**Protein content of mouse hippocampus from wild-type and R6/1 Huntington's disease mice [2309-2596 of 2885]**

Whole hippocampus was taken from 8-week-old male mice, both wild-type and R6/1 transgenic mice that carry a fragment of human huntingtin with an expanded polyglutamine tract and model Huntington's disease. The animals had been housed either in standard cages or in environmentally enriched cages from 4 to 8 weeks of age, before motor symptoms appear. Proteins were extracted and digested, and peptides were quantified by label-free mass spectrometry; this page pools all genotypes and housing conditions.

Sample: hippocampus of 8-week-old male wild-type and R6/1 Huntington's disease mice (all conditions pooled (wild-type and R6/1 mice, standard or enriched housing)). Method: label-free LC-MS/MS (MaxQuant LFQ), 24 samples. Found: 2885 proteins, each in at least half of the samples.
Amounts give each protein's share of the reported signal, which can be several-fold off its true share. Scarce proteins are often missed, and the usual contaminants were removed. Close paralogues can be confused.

| rank | gene | protein id | protein name | abundance (ppm) | detected in |
| --- | --- | --- | --- | --- | --- |
| 2309 | Atl2 | Q6PA06 | Atlastin-2 | 15 | 22/24 |
| 2310 | Lamtor5 | Q9D1L9 | Ragulator complex protein LAMTOR5 | 15 | 23/24 |
| 2311 | Asap2 | Q7SIG6 | Arf-GAP with SH3 domain, ANK repeat and PH domain-containing protein 2 | 15 | 20/24 |
| 2312 | Adam10 | O35598 | Disintegrin and metalloproteinase domain-containing protein 10 | 15 | 24/24 |
| 2313 | Mmgt1 | Q8K273 | ER membrane protein complex subunit 5 | 15 | 22/24 |
| 2314 | Dcaf7 | P61963 | DDB1- and CUL4-associated factor 7 | 15 | 20/24 |
| 2315 | Top1 | Q04750 | DNA topoisomerase 1 | 15 | 23/24 |
| 2316 | Palmd | Q9JHU2 | Palmdelphin | 15 | 22/24 |
| 2317 | Chmp2a | Q9DB34 | Charged multivesicular body protein 2a | 14 | 21/24 |
| 2318 | Zfr | O88532 | Zinc finger RNA-binding protein | 14 | 24/24 |
| 2319 | Gabra2 | P26048 | Gamma-aminobutyric acid receptor subunit alpha-2 | 14 | 20/24 |
| 2320 | Prrc2a | Q7TSC1 | Protein PRRC2A | 14 | 23/24 |
| 2321 | Carhsp1 | Q9CR86 | Calcium-regulated heat stable protein 1 | 14 | 24/24 |
| 2322 | Adissp | Q9D1K7 | Adipose-secreted signaling protein | 14 | 23/24 |
| 2323 | TUBA8 | Q9NY65 | Tubulin alpha-8 chain | 14 | 24/24 |
| 2324 | Rer1 | Q9CQU3 | Protein RER1 | 14 | 19/24 |
| 2325 | Uchl5 | Q9WUP7 | Ubiquitin carboxyl-terminal hydrolase isozyme L5 | 14 | 24/24 |
| 2326 | Stx16 | Q8BVI5 | Syntaxin-16 | 14 | 24/24 |
| 2327 | Pde4b | B1AWC8 | Phosphodiesterase | 14 | 21/24 |
| 2328 | Sec23ip | Q6NZC7 | SEC23-interacting protein | 14 | 20/24 |
| 2329 | Dpy30 | Q99LT0 | Protein dpy-30 homolog | 14 | 21/24 |
| 2330 | Tamm41 | Q3TUH1 | Phosphatidate cytidylyltransferase, mitochondrial | 14 | 24/24 |
| 2331 | Spag9 | A0A0R4J196 | C-Jun-amino-terminal kinase-interacting protein 4 | 14 | 24/24 |
| 2332 | Vipas39 | Q8BGQ1 | Spermatogenesis-defective protein 39 homolog | 14 | 23/24 |
| 2333 | Acox1 | Q9R0H0 | Peroxisomal acyl-coenzyme A oxidase 1 | 14 | 24/24 |
| 2334 | Vti1b | O88384 | Vesicle transport through interaction with t-SNAREs homolog 1B | 14 | 23/24 |
| 2335 | Atat1 | Q8K341 | Alpha-tubulin N-acetyltransferase 1 | 14 | 24/24 |
| 2336 | Ptprn | Q60673 | Receptor-type tyrosine-protein phosphatase-like N | 14 | 23/24 |
| 2337 | Rraga | Q80X95 | Ras-related GTP-binding protein A | 14 | 22/24 |
| 2338 | Ntrk3 | Q6VNS1 | NT-3 growth factor receptor | 14 | 23/24 |
| 2339 | Eif4g3 | Q80XI3 | Eukaryotic translation initiation factor 4 gamma 3 | 14 | 24/24 |
| 2340 | Tbcc | Q8VCN9 | Tubulin-specific chaperone C | 14 | 23/24 |
| 2341 | Impdh2 | P24547 | Inosine-5'-monophosphate dehydrogenase 2 | 14 | 24/24 |
| 2342 | Uba6 | Q8C7R4 | Ubiquitin-like modifier-activating enzyme 6 | 14 | 24/24 |
| 2343 | Chid1 | Q922Q9 | Chitinase domain-containing protein 1 | 14 | 22/24 |
| 2344 | Rab9b | Q8BHH2 | Ras-related protein Rab-9B | 14 | 24/24 |
| 2345 | Ppm1b | P36993 | Protein phosphatase 1B | 14 | 22/24 |
| 2346 | Ephx1 | Q9D379 | Epoxide hydrolase 1 | 14 | 22/24 |
| 2347 | Tsg101 | Q61187 | Tumor susceptibility gene 101 protein | 14 | 23/24 |
| 2348 | Ssbp1 | Q8R2K3 | Single-stranded DNA binding protein 1 | 14 | 24/24 |
| 2349 | Purg | Q8R4E6 | Purine-rich element-binding protein gamma | 14 | 20/24 |
| 2350 | Ctnna1 | P26231 | Catenin alpha-1 | 14 | 22/24 |
| 2351 | Dmxl1 | Q6PNC0 | DmX-like protein 1 | 14 | 15/24 |
| 2352 | Ap1s1 | P61967 | AP-1 complex subunit sigma-1A | 14 | 24/24 |
| 2353 | Tmod1 | P49813 | Tropomodulin-1 | 14 | 17/24 |
| 2354 | Fnta | Q61239 | Protein farnesyltransferase/geranylgeranyltransferase type-1 subunit alpha | 14 | 23/24 |
| 2355 | Pnpt1 | Q8K1R3 | Polyribonucleotide nucleotidyltransferase 1, mitochondrial | 14 | 20/24 |
| 2356 | Gde1 | Q9JL56 | Glycerophosphodiester phosphodiesterase 1 | 14 | 21/24 |
| 2357 | Chd4/Chd5 | Q6PDQ2 | Chromodomain-helicase-DNA-binding protein 4 | 14 | 23/24 |
| 2358 | Coq5 | Q9CXI0 | 2-methoxy-6-polyprenyl-1,4-benzoquinol methylase, mitochondrial | 14 | 22/24 |
| 2359 | Dguok | Q9QX60 | Deoxyguanosine kinase, mitochondrial | 14 | 22/24 |
| 2360 | Mark4 | Q8CIP4 | MAP/microtubule affinity-regulating kinase 4 | 14 | 23/24 |
| 2361 | C1qb | P14106 | Complement C1q subcomponent subunit B | 14 | 21/24 |
| 2362 | Cacna1a | P97445 | Voltage-dependent P/Q-type calcium channel subunit alpha-1A | 14 | 21/24 |
| 2363 | Haghl | Q9DB32 | Hydroxyacylglutathione hydrolase-like protein | 14 | 23/24 |
| 2364 | Akap7 | O55074 | A-kinase anchor protein 7 isoform alpha | 14 | 19/24 |
| 2365 | Ncln | Q8VCM8 | BOS complex subunit NCLN | 14 | 24/24 |
| 2366 | Lrrc8a | Q80WG5 | Volume-regulated anion channel subunit LRRC8A | 14 | 20/24 |
| 2367 | Rap1gap2 | Q5SVL6 | Rap1 GTPase-activating protein 2 | 14 | 22/24 |
| 2368 | Pabpc4 | Q91YZ8 | Polyadenylate-binding protein | 14 | 23/24 |
| 2369 | Nudt9 | Q8BVU5 | ADP-ribose pyrophosphatase, mitochondrial | 14 | 24/24 |
| 2370 | Camk2n1 | Q6QWF9 | Calcium/calmodulin-dependent protein kinase II inhibitor 1 | 14 | 21/24 |
| 2371 | Fnbp1 | Q80TY0 | Formin-binding protein 1 | 14 | 15/24 |
| 2372 | Fam169a | Q5XG69 | Soluble lamin-associated protein of 75 kDa | 14 | 22/24 |
| 2373 | Vps28 | Q9D1C8 | Vacuolar protein sorting-associated protein 28 homolog | 14 | 22/24 |
| 2374 | Stmn3 | O70166 | Stathmin-3 | 13 | 24/24 |
| 2375 | Srp54 | P14576 | Signal recognition particle subunit SRP54 | 13 | 20/24 |
| 2376 | Vps16 | Q920Q4 | Vacuolar protein sorting-associated protein 16 homolog | 13 | 23/24 |
| 2377 | Atp2c1 | Q80XR2 | Calcium-transporting ATPase type 2C member 1 | 13 | 24/24 |
| 2378 | Atp6ap1 | Q9R1Q9 | V-type proton ATPase subunit S1 | 13 | 23/24 |
| 2379 | Anp32b | Q9EST5 | Acidic leucine-rich nuclear phosphoprotein 32 family member B | 13 | 18/24 |
| 2380 | Cryl1 | Q99KP3 | Lambda-crystallin homolog | 13 | 17/24 |
| 2381 | Nt5c2 | Q3V1L4 | Cytosolic purine 5'-nucleotidase | 13 | 23/24 |
| 2382 | Anp32e | P97822 | Acidic leucine-rich nuclear phosphoprotein 32 family member E | 13 | 14/24 |
| 2383 | Sel1l | Q9Z2G6 | Protein sel-1 homolog 1 | 13 | 20/24 |
| 2384 | Trappc9 | Q3U0M1 | Trafficking protein particle complex subunit 9 | 13 | 24/24 |
| 2385 | Pgbd5 | D3YZI9 | PiggyBac transposable element-derived protein 5 | 13 | 20/24 |
| 2386 | Hmgcl | P38060 | Hydroxymethylglutaryl-CoA lyase, mitochondrial | 13 | 19/24 |
| 2387 | Coq8a | Q60936 | Atypical kinase COQ8A, mitochondrial | 13 | 23/24 |
| 2388 | Amer2 | Q8CCJ4 | APC membrane recruitment protein 2 | 13 | 24/24 |
| 2389 | Srpk2 | O54781 | SRSF protein kinase 2 | 13 | 24/24 |
| 2390 | Rnf126 | Q91YL2 | E3 ubiquitin-protein ligase RNF126 | 13 | 19/24 |
| 2391 | Trappc10 | Q3TLI0 | Trafficking protein particle complex subunit 10 | 13 | 23/24 |
| 2392 | U2af1 | Q9D883 | Splicing factor U2AF 35 kDa subunit | 13 | 16/24 |
| 2393 | Hsd17b11 | Q9EQ06 | Estradiol 17-beta-dehydrogenase 11 | 13 | 21/24 |
| 2394 | Acaca | Q5SWU9 | Acetyl-CoA carboxylase 1 | 13 | 24/24 |
| 2395 | Cdc5l | Q6A068 | Cell division cycle 5-like protein | 13 | 24/24 |
| 2396 | Ric8a | Q3TIR3 | Chaperone Ric-8A | 13 | 23/24 |
| 2397 | Slc7a14 | Q8BXR1 | Solute carrier family 7 member 14 | 13 | 18/24 |
| 2398 | Slc27a1 | Q60714 | Long-chain fatty acid transport protein 1 | 13 | 22/24 |
| 2399 | Bzw2 | Q91VK1 | eIF5-mimic protein 1 | 13 | 22/24 |
| 2400 | Pdcd10 | Q8VE70 | Programmed cell death protein 10 | 13 | 23/24 |
| 2401 | Kcnj6 | P48542 | G protein-activated inward rectifier potassium channel 2 | 13 | 22/24 |
| 2402 | Fsd1l | Q8BYN5 | FSD1-like protein | 13 | 24/24 |
| 2403 | Esyt2 | Q3TZZ7 | Extended synaptotagmin-2 | 13 | 23/24 |
| 2404 | Ubl4a | P21126 | Ubiquitin-like protein 4A | 13 | 22/24 |
| 2405 | Rab11fip2 | G3XA57 | Rab11 family-interacting protein 2 | 13 | 17/24 |
| 2406 | Brcc3 | P46737 | Lys-63-specific deubiquitinase BRCC36 | 13 | 24/24 |
| 2407 | Bcr | Q6PAJ1 | Breakpoint cluster region protein | 13 | 19/24 |
| 2408 | Pam | P97467 | Peptidyl-glycine alpha-amidating monooxygenase | 13 | 23/24 |
| 2409 | Acp6 | Q8BP40 | Lysophosphatidic acid phosphatase type 6 | 13 | 17/24 |
| 2410 | Tmem43 | Q9DBS1 | Transmembrane protein 43 | 13 | 24/24 |
| 2411 | Prodh | Q9WU79 | Proline dehydrogenase 1, mitochondrial | 13 | 22/24 |
| 2412 | Trappc11 | B2RXC1 | Trafficking protein particle complex subunit 11 | 13 | 21/24 |
| 2413 | Pten | O08586 | Phosphatidylinositol 3,4,5-trisphosphate 3-phosphatase and dual-specificity protein phosphatase PTEN | 13 | 22/24 |
| 2414 | Vps18 | Q8R307 | Vacuolar protein sorting-associated protein 18 homolog | 13 | 23/24 |
| 2415 | Spg7 | Q3ULF4 | Mitochondrial inner membrane m-AAA protease component paraplegin | 13 | 20/24 |
| 2416 | Flad1 | Q8R123 | FAD synthase | 13 | 24/24 |
| 2417 | Fmn2 | Q9JL04 | Formin-2 | 13 | 19/24 |
| 2418 | Hnmt | Q91VF2 | Histamine N-methyltransferase | 13 | 24/24 |
| 2419 | Asah1 | Q9WV54 | Acid ceramidase | 13 | 24/24 |
| 2420 | Arfgef2 | A2A5R2 | Brefeldin A-inhibited guanine nucleotide-exchange protein 2 | 13 | 20/24 |
| 2421 | Nsmf | Q99NF2 | NMDA receptor synaptonuclear signaling and neuronal migration factor | 13 | 23/24 |
| 2422 | Slc25a27 | Q9D6D0 | Mitochondrial uncoupling protein 4 | 12 | 21/24 |
| 2423 | Nrdc | Q8BHG1 | Nardilysin | 12 | 22/24 |
| 2424 | Gabrb2 | P63137 | Gamma-aminobutyric acid receptor subunit beta-2 | 12 | 23/24 |
| 2425 | Ralgapa1 | Q6GYP7 | Ral GTPase-activating protein subunit alpha-1 | 12 | 21/24 |
| 2426 | Shmt2 | Q9CZN7 | Serine hydroxymethyltransferase, mitochondrial | 12 | 23/24 |
| 2427 | Sf3b1 | Q99NB9 | Splicing factor 3B subunit 1 | 12 | 18/24 |
| 2428 | H1-3 | P43277 | Histone H1.3 | 12 | 12/24 |
| 2429 | Gbe1 | Q9D6Y9 | 1,4-alpha-glucan-branching enzyme | 12 | 24/24 |
| 2430 | Atxn2 | O70305 | Ataxin-2 | 12 | 23/24 |
| 2431 | Evl | P70429 | Ena/VASP-like protein | 12 | 23/24 |
| 2432 | Ndufab1 | Q9CR21 | Acyl carrier protein, mitochondrial | 12 | 15/24 |
| 2433 | Flii | Q9JJ28 | Protein flightless-1 homolog | 12 | 22/24 |
| 2434 | Cald1 | Q8VCQ8 | Caldesmon 1 | 12 | 23/24 |
| 2435 | Ramac | Q9CQY2 | RNA guanine-N7 methyltransferase activating subunit | 12 | 17/24 |
| 2436 | Fdxr | Q61578 | NADPH:adrenodoxin oxidoreductase, mitochondrial | 12 | 22/24 |
| 2437 | Dnajc3 | Q91YW3 | DnaJ homolog subfamily C member 3 | 12 | 22/24 |
| 2438 | Usp11 | Q99K46 | Ubiquitin carboxyl-terminal hydrolase 11 | 12 | 17/24 |
| 2439 | Nup93 | Q8BJ71 | Nuclear pore complex protein Nup93 | 12 | 21/24 |
| 2440 | Gpc4 | P51655 | Glypican-4 | 12 | 24/24 |
| 2441 | Ank1 | Q02357 | Ankyrin-1 | 12 | 22/24 |
| 2442 | Elmod1 | Q3V1U8 | ELMO domain-containing protein 1 | 12 | 23/24 |
| 2443 | Lactb | Q9EP89 | Serine beta-lactamase-like protein LACTB, mitochondrial | 12 | 21/24 |
| 2444 | Fam177a1 | Q8BR63 | Protein FAM177A1 | 12 | 24/24 |
| 2445 | Srsf10 | Q9R0U0 | Serine/arginine-rich splicing factor 10 | 12 | 18/24 |
| 2446 | Wdr41 | Q3UDP0 | WD repeat-containing protein 41 | 12 | 21/24 |
| 2447 | Osbpl6 | Q8BXR9 | Oxysterol-binding protein-related protein 6 | 12 | 20/24 |
| 2448 | Ildr2 | B5TVM2 | Immunoglobulin-like domain-containing receptor 2 | 12 | 24/24 |
| 2449 | Tars3 | Q8BLY2 | Threonine--tRNA ligase 2, cytoplasmic | 12 | 24/24 |
| 2450 | Pgs1 | Q8BHF7 | CDP-diacylglycerol--glycerol-3-phosphate 3-phosphatidyltransferase, mitochondrial | 12 | 18/24 |
| 2451 | Zfyve1 | Q810J8 | Zinc finger FYVE domain-containing protein 1 | 12 | 21/24 |
| 2452 | Pts | Q9R1Z7 | 6-pyruvoyl tetrahydrobiopterin synthase | 12 | 23/24 |
| 2453 | Isca1 | Q9D924 | Iron-sulfur cluster assembly 1 homolog, mitochondrial | 12 | 21/24 |
| 2454 | Gprc5b | Q923Z0 | G-protein coupled receptor family C group 5 member B | 12 | 17/24 |
| 2455 | Echdc1 | Q9D9V3 | Ethylmalonyl-CoA decarboxylase | 12 | 21/24 |
| 2456 | Ndel1/Nde1 | Q9ERR1 | Nuclear distribution protein nudE-like 1 | 12 | 23/24 |
| 2457 | Pam16 | Q9CQV1 | Mitochondrial import inner membrane translocase subunit TIM16 | 12 | 17/24 |
| 2458 | Dmd | P11531 | Dystrophin | 12 | 23/24 |
| 2459 | Cacnb3 | P54285 | Voltage-dependent L-type calcium channel subunit beta-3 | 12 | 23/24 |
| 2460 | Cfap418 | Q3UJP5 | Cilia- and flagella-associated protein 418 | 12 | 24/24 |
| 2461 | Uros | P51163 | Uroporphyrinogen-III synthase | 12 | 23/24 |
| 2462 | Cacng3 | Q9JJV5 | Voltage-dependent calcium channel gamma-3 subunit | 12 | 24/24 |
| 2463 | Cdc42bpa | Q3UU96 | Serine/threonine-protein kinase MRCK alpha | 12 | 24/24 |
| 2464 | Bckdha | P50136 | 2-oxoisovalerate dehydrogenase subunit alpha, mitochondrial | 12 | 17/24 |
| 2465 | Marchf5 | Q3KNM2 | E3 ubiquitin-protein ligase MARCHF5 | 12 | 21/24 |
| 2466 | Ate1 | Q9Z2A5 | Arginyl-tRNA--protein transferase 1 | 12 | 21/24 |
| 2467 | Ccny | Q8BGU5 | Cyclin-Y | 12 | 19/24 |
| 2468 | Rab2b | P59279 | Ras-related protein Rab-2B | 12 | 18/24 |
| 2469 | Camsap3 | Q80VC9 | Calmodulin-regulated spectrin-associated protein 3 | 12 | 20/24 |
| 2470 | Mcat | Q8R3F5 | Malonyl-CoA-acyl carrier protein transacylase, mitochondrial | 12 | 23/24 |
| 2471 | Lynx1 | P0DP60 | Ly-6/neurotoxin-like protein 1 | 12 | 17/24 |
| 2472 | Ttll12 | Q3UDE2 | Tubulin--tyrosine ligase-like protein 12 | 12 | 24/24 |
| 2473 | Commd3 | Q63829 | COMM domain-containing protein 3 | 11 | 21/24 |
| 2474 | Abraxas2 | Q3TCJ1 | BRISC complex subunit Abraxas 2 | 11 | 22/24 |
| 2475 | Adgrb2 | Q8CGM1 | Adhesion G protein-coupled receptor B2 | 11 | 24/24 |
| 2476 | Btbd17 | Q9DB72 | BTB/POZ domain-containing protein 17 | 11 | 16/24 |
| 2477 | Vamp3 | P63024 | Vesicle-associated membrane protein 3 | 11 | 19/24 |
| 2478 | Fkbp2 | P45878 | Peptidyl-prolyl cis-trans isomerase FKBP2 | 11 | 19/24 |
| 2479 | Spart | Q8R1X6 | Spartin | 11 | 24/24 |
| 2480 | Atg7 | Q9D906 | Ubiquitin-like modifier-activating enzyme ATG7 | 11 | 22/24 |
| 2481 | Prkag2 | Q91WG5 | 5'-AMP-activated protein kinase subunit gamma-2 | 11 | 19/24 |
| 2482 | Tsc2 | Q61037 | Tuberin | 11 | 22/24 |
| 2483 | Lysmd1 | Q9D0E3 | LysM and putative peptidoglycan-binding domain-containing protein 1 | 11 | 24/24 |
| 2484 | Ttc39c | Q8VE09 | Tetratricopeptide repeat protein 39C | 11 | 22/24 |
| 2485 | Rragc/Rragd | Q99K70 | Ras-related GTP-binding protein C | 11 | 24/24 |
| 2486 | Pcdh9 | A0A0A6YY09 | Protocadherin 9 | 11 | 24/24 |
| 2487 | Scfd1 | Q8BRF7 | Sec1 family domain-containing protein 1 | 11 | 24/24 |
| 2488 | Ufd1 | P70362 | Ubiquitin recognition factor in ER-associated degradation protein 1 | 11 | 21/24 |
| 2489 | Ermp1 | Q3UVK0 | Endoplasmic reticulum metallopeptidase 1 | 11 | 23/24 |
| 2490 | Abhd11 | Q8K4F5 | sn-1-specific diacylglycerol lipase ABHD11 | 11 | 19/24 |
| 2491 | Kcnq2 | B7ZBW2 | Potassium voltage-gated channel subfamily KQT member 2 | 11 | 22/24 |
| 2492 | Eif3m | Q99JX4 | Eukaryotic translation initiation factor 3 subunit M | 11 | 21/24 |
| 2493 | Mtmr9 | Q9Z2D0 | Myotubularin-related protein 9 | 11 | 22/24 |
| 2494 | Rabggtb | P53612 | Geranylgeranyl transferase type-2 subunit beta | 11 | 15/24 |
| 2495 | Sf3a3 | Q9D554 | Splicing factor 3A subunit 3 | 11 | 16/24 |
| 2496 | Ist1 | Q9CX00 | IST1 homolog | 11 | 17/24 |
| 2497 | Pex19 | Q8VCI5 | Peroxisomal biogenesis factor 19 | 11 | 22/24 |
| 2498 | Wnk2 | Q3UH66 | Serine/threonine-protein kinase WNK2 | 11 | 23/24 |
| 2499 | Mrps34 | Q9JIK9 | Small ribosomal subunit protein mS34 | 11 | 23/24 |
| 2500 | Ppp2r5b | Q6PD28 | Serine/threonine-protein phosphatase 2A 56 kDa regulatory subunit beta isoform | 11 | 22/24 |
| 2501 | Fbl | P35550 | rRNA 2'-O-methyltransferase fibrillarin | 11 | 22/24 |
| 2502 | Slc25a10 | Q9QZD8 | Mitochondrial dicarboxylate carrier | 11 | 23/24 |
| 2503 | Robo2 | Q7TPD3 | Roundabout homolog 2 | 11 | 24/24 |
| 2504 | Ptp4a2/Ptp4a1 | O70274 | Protein tyrosine phosphatase type IVA 2 | 11 | 20/24 |
| 2505 | Prrc2c | Q3TLH4 | Protein PRRC2C | 11 | 20/24 |
| 2506 | Dst | Q91ZU6 | Dystonin | 11 | 20/24 |
| 2507 | Cul4b | A2A432 | Cullin-4B | 11 | 19/24 |
| 2508 | Fundc2 | Q9D6K8 | FUN14 domain-containing protein 2 | 10 | 17/24 |
| 2509 | Eml1 | Q05BC3 | Echinoderm microtubule-associated protein-like 1 | 10 | 24/24 |
| 2510 | G3bp1 | P97855 | Ras GTPase-activating protein-binding protein 1 | 10 | 23/24 |
| 2511 | Abracl | Q4KML4 | Costars family protein ABRACL | 10 | 19/24 |
| 2512 | Trappc8 | A0A286YCX6 | Trafficking protein particle complex 8 | 10 | 20/24 |
| 2513 | Banf1 | O54962 | Barrier-to-autointegration factor | 10 | 20/24 |
| 2514 | Rabgef1 | Q9JM13 | Rab5 GDP/GTP exchange factor | 10 | 24/24 |
| 2515 | Nploc4 | P60670 | Nuclear protein localization protein 4 homolog | 10 | 21/24 |
| 2516 | Nop56 | Q9D6Z1 | Nucleolar protein 56 | 10 | 20/24 |
| 2517 | Prune2 | Q52KR3 | Protein prune homolog 2 | 10 | 23/24 |
| 2518 | Gipc1 | Q9Z0G0 | PDZ domain-containing protein GIPC1 | 10 | 21/24 |
| 2519 | Myg1 | Q9JK81 | MYG1 exonuclease | 10 | 22/24 |
| 2520 | Poldip2 | Q91VA6 | Polymerase delta-interacting protein 2 | 10 | 18/24 |
| 2521 | Acsf3 | Q3URE1 | Malonate--CoA ligase ACSF3, mitochondrial | 10 | 20/24 |
| 2522 | Cirbp | P60824 | Cold-inducible RNA-binding protein | 10 | 20/24 |
| 2523 | Lmtk3 | Q5XJV6 | Serine/threonine-protein kinase LMTK3 | 10 | 23/24 |
| 2524 | Ncoa5 | Q91W39 | Nuclear receptor coactivator 5 | 10 | 24/24 |
| 2525 | Gyg1 | Q9R062 | Glycogenin-1 | 10 | 17/24 |
| 2526 | Ssr1 | Q9CY50 | Translocon-associated protein subunit alpha | 10 | 15/24 |
| 2527 | S100a13 | P97352 | Protein S100-A13 | 10 | 13/24 |
| 2528 | Fbxo7 | Q3U7U3 | F-box only protein 7 | 10 | 20/24 |
| 2529 | F3 | P20352 | Tissue factor | 10 | 18/24 |
| 2530 | Sf3b2 | Q3UJB0 | Splicing factor 3B subunit 2 | 10 | 17/24 |
| 2531 | Atxn2l | Q7TQH0 | Ataxin-2-like protein | 10 | 18/24 |
| 2532 | Ift22 | Q9DAI2 | Intraflagellar transport protein 22 homolog | 10 | 18/24 |
| 2533 | Acbd6 | Q9D061 | Acyl-CoA-binding domain-containing protein 6 | 10 | 23/24 |
| 2534 | Galk1 | Q9R0N0 | Galactokinase | 9.9 | 22/24 |
| 2535 | Ppp2r2d | Q925E7 | Serine/threonine-protein phosphatase 2A 55 kDa regulatory subunit B delta isoform | 9.9 | 16/24 |
| 2536 | Rem2 | Q8VEL9 | GTP-binding protein REM 2 | 9.9 | 24/24 |
| 2537 | Begain | Q68EF6 | Brain-enriched guanylate kinase-associated protein | 9.9 | 22/24 |
| 2538 | Plin3 | Q9DBG5 | Perilipin-3 | 9.9 | 22/24 |
| 2539 | Lgmn | O89017 | Legumain | 9.9 | 21/24 |
| 2540 | Papss1 | Q60967 | Bifunctional 3'-phosphoadenosine 5'-phosphosulfate synthase 1 | 9.9 | 21/24 |
| 2541 | Elavl3 | Q60900 | ELAV-like protein 3 | 9.9 | 21/24 |
| 2542 | Slc4a7 | Q8BTY2 | Sodium bicarbonate cotransporter 3 | 9.9 | 24/24 |
| 2543 | Nudt5 | Q9JKX6 | ADP-sugar pyrophosphatase | 9.9 | 21/24 |
| 2544 | Sorcs2 | Q9EPR5 | VPS10 domain-containing receptor SorCS2 | 9.9 | 23/24 |
| 2545 | Nrxn2 | E9Q7X7 | Neurexin-2 | 9.9 | 22/24 |
| 2546 | Kiaa1549 | Q68FD9 | UPF0606 protein KIAA1549 | 9.9 | 16/24 |
| 2547 | Zer1 | Q80ZJ6 | Protein zer-1 homolog | 9.8 | 24/24 |
| 2548 | Srrt | Q99MR6 | Serrate RNA effector molecule homolog | 9.8 | 21/24 |
| 2549 | Usp46 | P62069 | Ubiquitin carboxyl-terminal hydrolase 46 | 9.8 | 22/24 |
| 2550 | Emc8 | O70378 | ER membrane protein complex subunit 8 | 9.8 | 19/24 |
| 2551 | Katnb1 | Q8BG40 | Katanin p80 WD40 repeat-containing subunit B1 | 9.8 | 22/24 |
| 2552 | Prpf8 | Q99PV0 | Pre-mRNA-processing-splicing factor 8 | 9.8 | 14/24 |
| 2553 | Qars1 | Q8BML9 | Glutamine--tRNA ligase | 9.8 | 20/24 |
| 2554 | Preb | Q9WUQ2 | Guanine nucleotide-exchange factor SEC12 | 9.8 | 22/24 |
| 2555 | Vps11 | Q91W86 | Vacuolar protein sorting-associated protein 11 homolog | 9.8 | 22/24 |
| 2556 | Coa7 | Q921H9 | Cytochrome c oxidase assembly factor 7 | 9.8 | 16/24 |
| 2557 | Gapvd1 | Q6PAR5 | GTPase-activating protein and VPS9 domain-containing protein 1 | 9.7 | 22/24 |
| 2558 | Mt3 | P28184 | Metallothionein-3 | 9.7 | 19/24 |
| 2559 | Ctbp2 | P56546 | C-terminal-binding protein 2 | 9.7 | 19/24 |
| 2560 | Marcksl1 | P28667 | MARCKS-related protein | 9.7 | 14/24 |
| 2561 | Hcn4 | O70507 | Potassium/sodium hyperpolarization-activated cyclic nucleotide-gated channel 4 | 9.6 | 23/24 |
| 2562 | Hddc2 | Q3SXD3 | 5'-deoxynucleotidase HDDC2 | 9.6 | 22/24 |
| 2563 | Rrbp1 | Q99PL5 | Ribosome-binding protein 1 | 9.6 | 19/24 |
| 2564 | Gldc | Q91W43 | Glycine dehydrogenase (decarboxylating), mitochondrial | 9.6 | 17/24 |
| 2565 | Ddhd2 | Q80Y98 | Triacylglycerol hydrolase DDHD2 | 9.6 | 20/24 |
| 2566 | Prkab2 | Q6PAM0 | 5'-AMP-activated protein kinase subunit beta-2 | 9.6 | 19/24 |
| 2567 | Ocrl | Q6NVF0 | Inositol polyphosphate 5-phosphatase OCRL | 9.5 | 21/24 |
| 2568 | Dhrs7b | Q99J47 | Dehydrogenase/reductase SDR family member 7B | 9.5 | 20/24 |
| 2569 | Pik3r4 | Q8VD65 | Phosphoinositide 3-kinase regulatory subunit 4 | 9.5 | 23/24 |
| 2570 | Sarm1 | Q6PDS3 | NAD(+) hydrolase SARM1 | 9.5 | 22/24 |
| 2571 | Prickle2 | Q80Y24 | Prickle-like protein 2 | 9.5 | 20/24 |
| 2572 | Trim32 | Q8CH72 | E3 ubiquitin-protein ligase TRIM32 | 9.5 | 24/24 |
| 2573 | Dock3 | Q8CIQ7 | Dedicator of cytokinesis protein 3 | 9.5 | 24/24 |
| 2574 | Pip4p1 | Q3TWL2 | Type 1 phosphatidylinositol 4,5-bisphosphate 4-phosphatase | 9.5 | 13/24 |
| 2575 | Slc25a20 | Q9Z2Z6 | Mitochondrial carnitine/acylcarnitine carrier protein | 9.5 | 19/24 |
| 2576 | Dlgap2 | Q8BJ42 | Disks large-associated protein 2 | 9.4 | 18/24 |
| 2577 | Vps33b | P59016 | Vacuolar protein sorting-associated protein 33B | 9.4 | 19/24 |
| 2578 | Prmt5 | Q8CIG8 | Protein arginine N-methyltransferase 5 | 9.4 | 21/24 |
| 2579 | Cul4a | Q3TCH7 | Cullin-4A | 9.3 | 18/24 |
| 2580 | Lpgat1 | Q91YX5 | Acyl-CoA:lysophosphatidylglycerol acyltransferase 1 | 9.2 | 24/24 |
| 2581 | Mrps27 | Q8BK72 | Small ribosomal subunit protein mS27 | 9.2 | 22/24 |
| 2582 | Rasgrp1 | Q9Z1S3 | RAS guanyl-releasing protein 1 | 9.2 | 23/24 |
| 2583 | Rnf7 | Q9WTZ1 | RING-box protein 2 | 9.2 | 19/24 |
| 2584 | Sec61a2 | Q9JLR1 | Protein transport protein Sec61 subunit alpha isoform 2 | 9.2 | 24/24 |
| 2585 | Ddx3y | Q62095 | ATP-dependent RNA helicase DDX3Y | 9.2 | 20/24 |
| 2586 | Eif5b | Q05D44 | Eukaryotic translation initiation factor 5B | 9.2 | 22/24 |
| 2587 | Nrbp1 | Q99J45 | Nuclear receptor-binding protein | 9.1 | 23/24 |
| 2588 | Gramd1b | Q80TI0 | Protein Aster-B | 9.1 | 19/24 |
| 2589 | Ptgr3 | Q8BGC4 | Prostaglandin reductase-3 | 9.1 | 22/24 |
| 2590 | Crip1 | P63254 | Cysteine-rich protein 1 | 9.1 | 20/24 |
| 2591 | Tmem121b | Q99MX7 | Transmembrane protein 121B | 9.1 | 20/24 |
| 2592 | Slc25a42 | Q8R0Y8 | Mitochondrial coenzyme A transporter SLC25A42 | 9.1 | 13/24 |
| 2593 | Fkbp5 | Q64378 | Peptidyl-prolyl cis-trans isomerase FKBP5 | 9.1 | 19/24 |
| 2594 | Gid8 | Q9D7M1 | Glucose-induced degradation protein 8 homolog | 9 | 16/24 |
| 2595 | Lmbrd2 | Q8C561 | G-protein coupled receptor-associated protein LMBRD2 | 9 | 18/24 |
| 2596 | Supt5h | O55201 | Transcription elongation factor SPT5 | 9 | 18/24 |